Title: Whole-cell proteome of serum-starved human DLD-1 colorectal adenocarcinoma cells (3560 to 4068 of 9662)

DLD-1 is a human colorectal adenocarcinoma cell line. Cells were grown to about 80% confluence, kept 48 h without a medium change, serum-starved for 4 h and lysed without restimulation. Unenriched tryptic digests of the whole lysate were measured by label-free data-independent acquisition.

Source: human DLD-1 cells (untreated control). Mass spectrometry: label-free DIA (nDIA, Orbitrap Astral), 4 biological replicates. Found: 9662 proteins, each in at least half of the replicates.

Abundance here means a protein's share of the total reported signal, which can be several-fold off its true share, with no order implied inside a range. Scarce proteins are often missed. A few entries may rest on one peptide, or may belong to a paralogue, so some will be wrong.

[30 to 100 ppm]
AAGAB (Alpha- and gamma-adaptin-binding protein p34); ABCB7 (Iron-sulfur clusters transporter ABCB7, mitochondrial); ABLIM1 (Actin-binding LIM protein 1); ACSS2 (Acetyl-coenzyme A synthetase, cytoplasmic); ALG10 (Dol-P-Glc:Glc(2)Man(9)GlcNAc(2)-PP-Dol alpha-1,2-glucosyltransferase); ANAPC2 (Anaphase-promoting complex subunit 2); AP1G2 (AP-1 complex subunit gamma-like 2); ARGLU1 (Arginine and glutamate-rich protein 1); ASF1B (Histone chaperone ASF1B); ATG5 (Autophagy protein 5); BAG4 (BAG family molecular chaperone regulator 4); BCAR1 (Breast cancer anti-estrogen resistance protein 1).
BCKDHA (2-oxoisovalerate dehydrogenase subunit alpha, mitochondrial); BCL2L1 (Bcl-2-like protein 1); BCR (Breakpoint cluster region protein); BCS1L (Mitochondrial chaperone BCS1); BORCS5 (BLOC-1-related complex subunit 5); C2CD5 (C2 domain-containing protein 5); CAPN7 (Calpain-7); CARMIL1 (F-actin-uncapping protein LRRC16A); CARS2 (Probable cysteine--tRNA ligase, mitochondrial); CCDC25 (Coiled-coil domain-containing protein 25); CDC40 (Pre-mRNA-processing factor 17); CDK4 (Cyclin-dependent kinase 4).
CEP250 (Centrosome-associated protein CEP250); CERT1 (Ceramide transfer protein); CHD7 (Chromodomain-helicase-DNA-binding protein 7); CLASP2 (CLIP-associating protein 2); CLN6 (Ceroid-lipofuscinosis neuronal protein 6); CNOT6 (CCR4-NOT transcription complex subunit 6); COG5 (Conserved oligomeric Golgi complex subunit 5); COX15 (Heme A synthase COX15); CRYBG2 (Beta/gamma crystallin domain-containing protein 2); CTSK (Cathepsin K); CUX1 (Homeobox protein cut-like 1); CWC15 (Spliceosome-associated protein CWC15 homolog).
CYRIA (CYFIP-related Rac1 interactor A); DHX38 (Pre-mRNA-splicing factor ATP-dependent RNA helicase PRP16); DLGAP5 (Disks large-associated protein 5); DNAAF10 (Dynein axonemal assembly factor 10); DOCK5 (Dedicator of cytokinesis protein 5); EPN1 (Epsin-1); ERAL1 (GTPase Era, mitochondrial); ERG28 (Ergosterol biosynthetic protein 28 homolog); EXOC6B (Exocyst complex component 6B); EXOSC5 (Exosome complex component RRP46); FADD (FAS-associated death domain protein); FASTKD5 (FAST kinase domain-containing protein 5, mitochondrial).
FHIP2A (FHF complex subunit HOOK interacting protein 2A); GALK2 (N-acetylgalactosamine kinase); GGA2 (ADP-ribosylation factor-binding protein GGA2); GLUL (Glutamine synthetase); GOLGA7 (Golgin subfamily A member 7); GOSR1 (Golgi SNAP receptor complex member 1); GOSR2 (Golgi SNAP receptor complex member 2); GPALPP1 (GPALPP motifs-containing protein 1); GPT2 (Alanine aminotransferase 2); GSTT2 (Glutathione S-transferase theta-2); HCK (Tyrosine-protein kinase HCK); HIF1AN (Hypoxia-inducible factor 1-alpha inhibitor).
HMG20A (High mobility group protein 20A); HOOK3 (Protein Hook homolog 3); HOXC11 (Homeobox protein Hox-C11); IL16 (Pro-interleukin-16); INTS7 (Integrator complex subunit 7); ITGA5 (Integrin alpha-5); LINGO3 (Leucine-rich repeat and immunoglobulin-like domain-containing nogo receptor-interacting protein 3); LPCAT3 (Lysophospholipid acyltransferase 5); LRRC20 (Leucine-rich repeat-containing protein 20); MAPK8IP3 (C-Jun-amino-terminal kinase-interacting protein 3); MBD3 (Methyl-CpG-binding domain protein 3); ME3 (NADP-dependent malic enzyme, mitochondrial).
MIA3 (Transport and Golgi organization protein 1 homolog); MORF4L2 (Mortality factor 4-like protein 2); MPRIP (Myosin phosphatase Rho-interacting protein); MRPL54 (Large ribosomal subunit protein mL54); MRPS25 (Small ribosomal subunit protein mS25); MYO9A (Unconventional myosin-IXa); MYPN (Myopalladin); NCAPG2 (Condensin-2 complex subunit G2); NDUFS4 (NADH dehydrogenase [ubiquinone] iron-sulfur protein 4, mitochondrial); NECAP2 (Adaptin ear-binding coat-associated protein 2); NHSL3 (NHS-like protein 3); NOP10 (H/ACA ribonucleoprotein complex subunit 3).
NOTCH1 (Neurogenic locus notch homolog protein 1); NRF1 (Nuclear respiratory factor 1); ORMDL1 (ORM1-like protein 1); OXR1 (Oxidation resistance protein 1); PARP4 (Protein mono-ADP-ribosyltransferase PARP4); PDE6D (Retinal rod rhodopsin-sensitive cGMP 3',5'-cyclic phosphodiesterase subunit delta); PDP1 ([Pyruvate dehydrogenase [acetyl-transferring]]-phosphatase 1, mitochondrial); PEX11B (Peroxisomal membrane protein 11B); PEX3 (Peroxisomal biogenesis factor 3); PHIP (PH-interacting protein); PI4K2A (Phosphatidylinositol 4-kinase type 2-alpha); PLCG1 (1-phosphatidylinositol 4,5-bisphosphate phosphodiesterase gamma-1).
PM20D2 (Xaa-Arg dipeptidase); POGLUT1 (Protein O-glucosyltransferase 1); POLRMT (DNA-directed RNA polymerase, mitochondrial); PPIL2 (RING-type E3 ubiquitin-protein ligase PPIL2); PRKAA2 (5'-AMP-activated protein kinase catalytic subunit alpha-2); PRKAR2B (cAMP-dependent protein kinase type II-beta regulatory subunit); PRKD1 (Serine/threonine-protein kinase D1); PRSS23 (Serine protease 23); PTGR3 (Prostaglandin reductase 3); PXMP2 (Peroxisomal membrane protein 2); RAI14 (Ankycorbin); RALBP1 (RalA-binding protein 1).
RBBP5 (Retinoblastoma-binding protein 5); RFT1 (Man(5)GlcNAc(2)-PP-dolichol translocation protein RFT1); RHBDD2 (Rhomboid domain-containing protein 2); RNF126 (E3 ubiquitin-protein ligase RNF126); RPRD2 (Regulation of nuclear pre-mRNA domain-containing protein 2); RSRC2 (Arginine/serine-rich coiled-coil protein 2); SCEL (Sciellin); SCOC (Short coiled-coil protein); SENP3 (Sentrin-specific protease 3); SESN3 (Sestrin-3); SHC1 (SHC-transforming protein 1); SHPK (Sedoheptulokinase).
SLC39A10 (Zinc transporter ZIP10); SMG1 (Serine/threonine-protein kinase SMG1); SNX4 (Sorting nexin-4); SPIN1 (Spindlin-1); SPTY2D1 (Protein SPT2 homolog); STAG3 (Cohesin subunit SA-3); STAT6 (Signal transducer and activator of transcription 6); STOM (Stomatin); STRBP (Spermatid perinuclear RNA-binding protein); SYNE1 (Nesprin-1); TBCC (Tubulin-specific chaperone C); TGS1 (Trimethylguanosine synthase).
THG1L (Probable tRNA(His) guanylyltransferase); TMEM106B (Transmembrane protein 106B); UAP1 (UDP-N-acetylhexosamine pyrophosphorylase); UBAC2 (Ubiquitin-associated domain-containing protein 2); UBE2H (Ubiquitin-conjugating enzyme E2 H); UQCR10 (Cytochrome b-c1 complex subunit 9); URI1 (Unconventional prefoldin RPB5 interactor 1); USP11 (Ubiquitin carboxyl-terminal hydrolase 11); WDR13 (WD repeat-containing protein 13); WDR6 (tRNA (34-2'-O)-methyltransferase regulator WDR6); WLS (Protein wntless homolog); WNK1 (Serine/threonine-protein kinase WNK1).
XRN1 (5'-3' exoribonuclease 1); YIF1A (Protein YIF1A); ZMYND8 (MYND-type zinc finger-containing chromatin reader ZMYND8); ZYG11B (Protein zyg-11 homolog B).

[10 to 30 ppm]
ABHD12 (Lysophosphatidylserine lipase ABHD12); ABHD16A (Phosphatidylserine lipase ABHD16A); ABRAXAS2 (BRISC complex subunit Abraxas 2); ACAD8 (Isobutyryl-CoA dehydrogenase, mitochondrial); ACAP2 (Arf-GAP with coiled-coil, ANK repeat and PH domain-containing protein 2); ACBD6 (Acyl-CoA-binding domain-containing protein 6); ACOT8 (Acyl-coenzyme A thioesterase 8); ACSF2 (Medium-chain acyl-CoA ligase ACSF2, mitochondrial); ADAP2 (Arf-GAP with dual PH domain-containing protein 2); ADNP (Activity-dependent neuroprotector homeobox protein); AGPAT5 (1-acyl-sn-glycerol-3-phosphate acyltransferase epsilon); AKAP17A (A-kinase anchor protein 17A); AKAP8 (A-kinase anchor protein 8); AKAP9 (A-kinase anchor protein 9); AKT1S1 (Proline-rich AKT1 substrate 1); ALG11 (GDP-Man:Man(3)GlcNAc(2)-PP-Dol alpha-1,2-mannosyltransferase); ALG8 (Dolichyl pyrophosphate Glc1Man9GlcNAc2 alpha-1,3-glucosyltransferase); ALKBH5 (RNA demethylase ALKBH5); ANAPC1 (Anaphase-promoting complex subunit 1); ANAPC5 (Anaphase-promoting complex subunit 5).
ANKLE2 (Ankyrin repeat and LEM domain-containing protein 2); ANKZF1 (tRNA endonuclease ANKZF1); AP1S2 (AP-1 complex subunit sigma-2); APOBEC3F (DNA dC->dU-editing enzyme APOBEC-3F); APOOL (MICOS complex subunit MIC27); ARB2A (Cotranscriptional regulator ARB2A); ARHGAP29 (Rho GTPase-activating protein 29); ARL6IP6 (ADP-ribosylation factor-like protein 6-interacting protein 6); ARPIN (Arpin); ARRB1 (Beta-arrestin-1); ASF1A (Histone chaperone ASF1A); ASXL3 (Putative Polycomb group protein ASXL3); ATP5F1E/ATP5F1EP2 (ATP synthase F(1) complex subunit epsilon, mitochondrial); ATP6V0D2 (V-type proton ATPase subunit d 2); ATPAF1 (ATP synthase mitochondrial F1 complex assembly factor 1); ATPAF2 (ATP synthase mitochondrial F1 complex assembly factor 2); ATXN3 (Ataxin-3); AVL9 (Late secretory pathway protein AVL9 homolog); BAZ2A (Bromodomain adjacent to zinc finger domain protein 2A); BCKDK (Branched-chain alpha-ketoacid dehydrogenase kinase).
BET1L (BET1-like protein); BICD2 (Protein bicaudal D homolog 2); BLOC1S2 (Biogenesis of lysosome-related organelles complex 1 subunit 2); BLTP3A (Bridge-like lipid transfer protein family member 3A); BNIP3 (BCL2/adenovirus E1B 19 kDa protein-interacting protein 3); BUD23 (18S rRNA (guanine-N(7))-methyltransferase); C8orf82 (UPF0598 protein C8orf82); CBL (E3 ubiquitin-protein ligase CBL); CC2D1A (Coiled-coil and C2 domain-containing protein 1A); CC2D1B (Coiled-coil and C2 domain-containing protein 1B); CCDC43 (Coiled-coil domain-containing protein 43); CCDC51 (Mitochondrial potassium channel); CCDC66 (Coiled-coil domain-containing protein 66); CCNB1 (G2/mitotic-specific cyclin-B1); CCND1 (G1/S-specific cyclin-D1); CCZ1B/CCZ1 (Vacuolar fusion protein CCZ1 homolog B); CD276 (CD276 antigen); CD320 (CD320 antigen); CDC123 (Translation initiation factor eIF2 assembly protein); CDK5 (Cyclin-dependent kinase 5).
CDX2 (Homeobox protein CDX-2); CEP131 (Centrosomal protein of 131 kDa); CEP170 (Centrosomal protein of 170 kDa); CEPT1 (Choline/ethanolaminephosphotransferase 1); CHTF8 (Chromosome transmission fidelity protein 8 homolog); CIT (Citron Rho-interacting kinase); CLSTN2 (Calsyntenin-2); COA3 (Cytochrome c oxidase assembly factor 3 homolog, mitochondrial); COA7 (Cytochrome c oxidase assembly factor 7); COG1 (Conserved oligomeric Golgi complex subunit 1); COG3 (Conserved oligomeric Golgi complex subunit 3); COMMD1 (COMM domain-containing protein 1); COMMD2 (COMM domain-containing protein 2); CRTAP (Cartilage-associated protein); CSNK1E (Casein kinase I isoform epsilon); CUSTOS (Protein CUSTOS); CWC27 (Spliceosome-associated protein CWC27 homolog); DAP (Death-associated protein 1); DCTN6 (Dynactin subunit 6); DENND4C (DENN domain-containing protein 4C).
DIS3L2 (DIS3-like exonuclease 2); DLGAP4 (Disks large-associated protein 4); DNAJB4 (DnaJ homolog subfamily B member 4); DNAJC17 (DnaJ homolog subfamily C member 17); DOCK1 (Dedicator of cytokinesis protein 1); DOCK7 (Dedicator of cytokinesis protein 7); DR1 (Protein Dr1); DUS1L (tRNA-dihydrouridine(16/17) synthase [NAD(P)(+)]-like); DUS3L (tRNA-dihydrouridine(47) synthase [NAD(P)(+)]-like); EARS2 (Nondiscriminating glutamyl-tRNA synthetase EARS2, mitochondrial); ECE1 (Endothelin-converting enzyme 1); ECI2 (Enoyl-CoA delta isomerase 2); EHBP1 (EH domain-binding protein 1); EIF2AK4 (eIF-2-alpha kinase GCN2); EIF2D (Eukaryotic translation initiation factor 2D); EIPR1 (EARP and GARP complex-interacting protein 1); ELOA (Elongin-A); EMC10 (ER membrane protein complex subunit 10); EML2 (Echinoderm microtubule-associated protein-like 2); ENO2 (Gamma-enolase).
EPPK1 (Epiplakin); ERBB4 (Receptor tyrosine-protein kinase erbB-4); ERC1 (ELKS/Rab6-interacting/CAST family member 1); ERGIC1 (Endoplasmic reticulum-Golgi intermediate compartment protein 1); ERGIC3 (Endoplasmic reticulum-Golgi intermediate compartment protein 3); ERLEC1 (Endoplasmic reticulum lectin 1); EXOC1 (Exocyst complex component 1); EXOC6 (Exocyst complex component 6); EXOC8 (Exocyst complex component 8); F3 (Tissue factor); FAM114A2 (Protein FAM114A2); FAM168B (Myelin-associated neurite-outgrowth inhibitor); FAM78B (Protein FAM78B); FANCD2 (Fanconi anemia group D2 protein); FBXL18 (F-box/LRR-repeat protein 18); FCSK (L-fucose kinase); FECH (Ferrochelatase, mitochondrial); FMNL2 (Formin-like protein 2); FMR1 (Fragile X messenger ribonucleoprotein 1); FN3KRP (Ketosamine-3-kinase).
FNBP1L (Formin-binding protein 1-like); FYTTD1 (UAP56-interacting factor); GCC1 (GRIP and coiled-coil domain-containing protein 1); GGT1 (Glutathione hydrolase 1 proenzyme); GINS1 (DNA replication complex GINS protein PSF1); GOLGA4 (Golgin subfamily A member 4); GOLM1 (Golgi membrane protein 1); GOLM2 (Protein GOLM2); GOLPH3L (Golgi phosphoprotein 3-like); GPAT4 (Glycerol-3-phosphate acyltransferase 4); GRIPAP1 (GRIP1-associated protein 1); GSK3A (Glycogen synthase kinase-3 alpha); GTPBP1 (GTP-binding protein 1); GULP1 (PTB domain-containing engulfment adapter protein 1); H2AX (Histone H2AX); HAX1 (HCLS1-associated protein X-1); HCFC2 (Host cell factor 2); HDHD2 (Haloacid dehalogenase-like hydrolase domain-containing protein 2); HDHD3 (Haloacid dehalogenase-like hydrolase domain-containing protein 3); HECTD3 (E3 ubiquitin-protein ligase HECTD3).
HERC1 (Probable E3 ubiquitin-protein ligase HERC1); HERC2 (E3 ubiquitin-protein ligase HERC2); HOOK1 (Protein Hook homolog 1); HPGD (15-hydroxyprostaglandin dehydrogenase [NAD(+)]); HRAS (GTPase HRas); HSDL1 (Inactive hydroxysteroid dehydrogenase-like protein 1); IBA57 (Iron-sulfur cluster assembly factor IBA57, mitochondrial); ICAM1 (Intercellular adhesion molecule 1); IFRD2 (Interferon-related developmental regulator 2); INPP1 (Inositol polyphosphate 1-phosphatase); INPPL1 (Phosphatidylinositol 3,4,5-trisphosphate 5-phosphatase 2); INTS1 (Integrator complex subunit 1); INTS13 (Integrator complex subunit 13); INTS5 (Integrator complex subunit 5); IRF2BP1 (Interferon regulatory factor 2-binding protein 1); IRS1 (Insulin receptor substrate 1); ISCA2 (Iron-sulfur cluster assembly 2 homolog, mitochondrial); ITPRID2 (Protein ITPRID2); IVNS1ABP (Influenza virus NS1A-binding protein); KCTD1 (BTB/POZ domain-containing protein KCTD1).
KIAA1143 (Uncharacterized protein KIAA1143); KIAA1217 (Sickle tail protein homolog); KIF22 (Kinesin-like protein KIF22); KLHDC4 (Kelch domain-containing protein 4); KNOP1 (Lysine-rich nucleolar protein 1); KRI1 (Protein KRI1 homolog); L1RE1 (LINE-1 retrotransposable element ORF1 protein); LARP7 (La-related protein 7); LIMS1 (LIM and senescent cell antigen-like-containing domain protein 1); LMF2 (Lipase maturation factor 2); LRRC58 (Leucine-rich repeat-containing protein 58); LZTFL1 (Leucine zipper transcription factor-like protein 1); MANBA (Beta-mannosidase); MAOB (Amine oxidase [flavin-containing] B); MATK (Megakaryocyte-associated tyrosine-protein kinase); MBD2 (Methyl-CpG-binding domain protein 2); MCAT (Malonyl-CoA-acyl carrier protein transacylase, mitochondrial); MCRIP1 (Mapk-regulated corepressor-interacting protein 1); MCU (Calcium uniporter protein, mitochondrial); MDP1 (Magnesium-dependent phosphatase 1).
MED17 (Mediator of RNA polymerase II transcription subunit 17); MED22 (Mediator of RNA polymerase II transcription subunit 22); MFGE8 (Lactadherin); MFN2 (Mitofusin-2); MGAT1 (Alpha-1,3-mannosyl-glycoprotein 2-beta-N-acetylglucosaminyltransferase); MGMT (Methylated-DNA--protein-cysteine methyltransferase); MGST2 (Microsomal glutathione S-transferase 2); MICAL1 ([F-actin]-monooxygenase MICAL1); MICAL2 ([F-actin]-monooxygenase MICAL2); MOB4 (MOB-like protein phocein); MORF4L1 (Mortality factor 4-like protein 1); MOSPD2 (Motile sperm domain-containing protein 2); MRPL27 (Large ribosomal subunit protein bL27m); MRPS11 (Small ribosomal subunit protein uS11m); MRPS18B (Small ribosomal subunit protein mS40); MRPS35 (Small ribosomal subunit protein mS35); MSMO1 (Methylsterol monooxygenase 1); MT-CO1 (Cytochrome c oxidase subunit 1); MTA1 (Metastasis-associated protein MTA1); MTARC1 (Mitochondrial amidoxime-reducing component 1).
MTFP1 (Mitochondrial fission process protein 1); MTMR2 (Phosphatidylinositol-3,5-bisphosphate 3-phosphatase MTMR2); MTX2 (Metaxin-2); MYD88 (Myeloid differentiation primary response protein MyD88); NAT14 (Probable N-acetyltransferase 14); NCAPD3 (Condensin-2 complex subunit D3); NCKIPSD (NCK-interacting protein with SH3 domain); NDRG2 (Protein NDRG2); NDUFB8 (NADH dehydrogenase [ubiquinone] 1 beta subcomplex subunit 8, mitochondrial); NECAP1 (Adaptin ear-binding coat-associated protein 1); NEDD4 (E3 ubiquitin-protein ligase NEDD4); NME7 (Nucleoside diphosphate kinase homolog 7); NUDT16L1 (Tudor-interacting repair regulator protein); NUF2 (Kinetochore protein Nuf2); NUP58 (Nucleoporin p58/p45); OGFOD3 (2-oxoglutarate and iron-dependent oxygenase domain-containing protein 3); OSBPL3 (Oxysterol-binding protein-related protein 3); OVCA2 (Esterase OVCA2); PALM2AKAP2 (PALM2-AKAP2 fusion protein); PALS1 (Protein PALS1).
PANK4 (4'-phosphopantetheine phosphatase); PARD6B (Partitioning defective 6 homolog beta); PCCA (Propionyl-CoA carboxylase alpha chain, mitochondrial); PCYT1A (Choline-phosphate cytidylyltransferase A); PDCL (Phosducin-like protein); PDF (Peptide deformylase, mitochondrial); PDIA5 (Protein disulfide-isomerase A5); PERP (p53 apoptosis effector related to PMP-22); PHF2 (Lysine-specific demethylase PHF2); PHF8 (Histone lysine demethylase PHF8); PIR (Pirin); PLCD3 (1-phosphatidylinositol 4,5-bisphosphate phosphodiesterase delta-3); PLPP2 (Phospholipid phosphatase 2); PNISR (Arginine/serine-rich protein PNISR); POFUT2 (GDP-fucose protein O-fucosyltransferase 2); POLR3C (DNA-directed RNA polymerase III subunit RPC3); POM121C (Nuclear envelope pore membrane protein POM 121C); POP4 (Ribonuclease P protein subunit p29); POP7 (Ribonuclease P protein subunit p20); PPM1F (Protein phosphatase 1F).
PPP1R21 (Protein phosphatase 1 regulatory subunit 21); PPP6R1 (Serine/threonine-protein phosphatase 6 regulatory subunit 1); PRAG1 (Inactive tyrosine-protein kinase PRAG1); PRCC (Proline-rich protein PRCC); PRKAB1 (5'-AMP-activated protein kinase subunit beta-1); PRKAG2 (5'-AMP-activated protein kinase subunit gamma-2); PRKCI (Protein kinase C iota type); PRRC2B (Protein PRRC2B); PTDSS2 (Phosphatidylserine synthase 2); PTPRD (Receptor-type tyrosine-protein phosphatase delta); PTPRF (Receptor-type tyrosine-protein phosphatase F); PURB (Transcriptional regulator protein Pur-beta); PUS10 (tRNA pseudouridine synthase Pus10); PVR (Poliovirus receptor); QPRT (Nicotinate-nucleotide pyrophosphorylase [carboxylating]); RAB4B (Ras-related protein Rab-4B); RAB9A (Ras-related protein Rab-9A); RABAC1 (Prenylated Rab acceptor protein 1); RABGAP1 (Rab GTPase-activating protein 1); RABIF (Guanine nucleotide exchange factor MSS4).
RAD18 (E3 ubiquitin-protein ligase RAD18); RAP1A (Ras-related protein Rap-1A); RBBP6 (E3 ubiquitin-protein ligase RBBP6); RBBP9 (Serine hydrolase RBBP9); REXO4 (RNA exonuclease 4); RHOT1 (Mitochondrial Rho GTPase 1); RIMOC1 (RAB7A-interacting MON1-CCZ1 complex subunit 1); RINT1 (RAD50-interacting protein 1); RNASEH2B (Ribonuclease H2 subunit B); RPP25L (Ribonuclease P protein subunit p25-like protein); RPTOR (Regulatory-associated protein of mTOR); RSL24D1 (Probable ribosome biogenesis protein RLP24); SCLY (Selenocysteine lyase); SFXN2 (Sideroflexin-2); SGSM2 (Small G protein signaling modulator 2); SH3GL2 (Endophilin-A1); SLC12A5 (Solute carrier family 12 member 5); SLC25A17 (Peroxisomal membrane protein PMP34); SLC2A14 (Solute carrier family 2, facilitated glucose transporter member 14); SLC35F2 (Solute carrier family 35 member F2).
SLC52A2 (Solute carrier family 52, riboflavin transporter, member 2); SMARCD1 (SWI/SNF-related matrix-associated actin-dependent regulator of chromatin subfamily D member 1); SMC6 (Structural maintenance of chromosomes protein 6); SMPD4 (Sphingomyelin phosphodiesterase 4); SMYD3 (Histone-lysine N-methyltransferase SMYD3); SNX8 (Sorting nexin-8); SORL1 (Sortilin-related receptor); SORT1 (Sortilin); SPC24 (Kinetochore protein Spc24); STAG1 (Cohesin subunit SA-1); STARD7 (StAR-related lipid transfer protein 7, mitochondrial); STAT2 (Signal transducer and activator of transcription 2); STAU2 (Double-stranded RNA-binding protein Staufen homolog 2); STK10 (Serine/threonine-protein kinase 10); STK3 (Serine/threonine-protein kinase 3); STK38 (Serine/threonine-protein kinase 38); STRIP1 (Striatin-interacting protein 1); STX17 (Syntaxin-17); STX4 (Syntaxin-4); STX5 (Syntaxin-5).
TAB1 (TGF-beta-activated kinase 1 and MAP3K7-binding protein 1); TAF9 (Transcription initiation factor TFIID subunit 9); TARBP2 (RISC-loading complex subunit TARBP2); TBC1D13 (TBC1 domain family member 13); TBC1D4 (TBC1 domain family member 4); TBK1 (Serine/threonine-protein kinase TBK1); TDRD15 (Tudor domain-containing protein 15); TGOLN2 (Trans-Golgi network integral membrane protein 2); THADA (tRNA (32-2'-O)-methyltransferase regulator THADA); THOC7 (THO complex subunit 7); TMBIM6 (Bax inhibitor 1); TMED1 (Transmembrane emp24 domain-containing protein 1); TMEM11 (Transmembrane protein 11, mitochondrial); TMEM192 (Transmembrane protein 192); TMEM41A (Transmembrane protein 41A); TMEM87A (Transmembrane protein 87A); TNNC1 (Troponin C, slow skeletal and cardiac muscles); TNS4 (Tensin-4); TPRKB (EKC/KEOPS complex subunit TPRKB); TRAF2 (TNF receptor-associated factor 2).
TRIM26 (Tripartite motif-containing protein 26); TRIOBP (TRIO and F-actin-binding protein); TRIP4 (Activating signal cointegrator 1); TRMT1L (tRNA (guanine(27)-N(2))-dimethyltransferase); TSR3 (18S rRNA aminocarboxypropyltransferase); TTI2 (TELO2-interacting protein 2); TXN2 (Thioredoxin, mitochondrial); UAP1L1 (UDP-N-acetylhexosamine pyrophosphorylase-like protein 1); UBAP2 (Ubiquitin-associated protein 2); UBE2E1 (Ubiquitin-conjugating enzyme E2 E1); UBR5 (E3 ubiquitin-protein ligase UBR5); UEVLD (Ubiquitin-conjugating enzyme E2 variant 3); UFSP2 (Ufm1-specific protease 2); UQCC1 (Ubiquinol-cytochrome c reductase complex assembly factor 1); URGCP (Up-regulator of cell proliferation); USP24 (Ubiquitin carboxyl-terminal hydrolase 24); USP48 (Ubiquitin carboxyl-terminal hydrolase 48); VAMP8 (Vesicle-associated membrane protein 8); VCPIP1 (Deubiquitinating protein VCPIP1); VIRMA (Protein virilizer homolog).
VPS11 (Vacuolar protein sorting-associated protein 11 homolog); VPS33B (Vacuolar protein sorting-associated protein 33B); VPS37A (Vacuolar protein sorting-associated protein 37A); WAPL (Wings apart-like protein homolog); WASHC3 (WASH complex subunit 3); WDR4 (tRNA (guanine-N(7)-)-methyltransferase non-catalytic subunit WDR4); WDR48 (WD repeat-containing protein 48); WDR70 (WD repeat-containing protein 70); WIZ (Protein Wiz); XAB2 (Pre-mRNA-splicing factor SYF1); XRCC4 (DNA repair protein XRCC4); YIPF3 (Protein YIPF3); YIPF5 (Protein YIPF5); ZC3H13 (Zinc finger CCCH domain-containing protein 13); ZFPL1 (Zinc finger protein-like 1); ZFYVE19 (Abscission/NoCut checkpoint regulator); ZMIZ2 (Zinc finger MIZ domain-containing protein 2); ZNF185 (Zinc finger protein 185); ZNG1A (Zinc-regulated GTPase metalloprotein activator 1A); ZNHIT2 (Zinc finger HIT domain-containing protein 2).
ZZEF1 (Zinc finger ZZ-type and EF-hand domain-containing protein 1).